**Hordeum vulgare A0A287WNG9 (Superoxide dismutase)**

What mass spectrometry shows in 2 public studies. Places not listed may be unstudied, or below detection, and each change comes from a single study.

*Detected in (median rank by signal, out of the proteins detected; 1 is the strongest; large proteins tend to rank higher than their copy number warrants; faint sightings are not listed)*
* shoot: #240 of 1800 (1 study)
* root: #590 of 1900 (1 study)
* root tip: #2600 of 3900 (1 study)

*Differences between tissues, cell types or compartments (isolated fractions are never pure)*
* Hordeum vulgare; shoot vs root, untreated: 3.3-fold higher (n=3)